Title: Diacylglycerol kinase (dgka), Xenopus tropicalis

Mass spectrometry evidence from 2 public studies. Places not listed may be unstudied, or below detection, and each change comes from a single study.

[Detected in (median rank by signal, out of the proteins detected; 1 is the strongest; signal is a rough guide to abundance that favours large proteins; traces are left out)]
toe tip | no. 1200 of 2300 (1 study)
back skin | no. 1300 of 2100 (1 study)

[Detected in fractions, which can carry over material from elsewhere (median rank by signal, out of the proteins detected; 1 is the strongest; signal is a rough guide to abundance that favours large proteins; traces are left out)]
skin, stratum corneum | no. 290 of 1200 (1 study)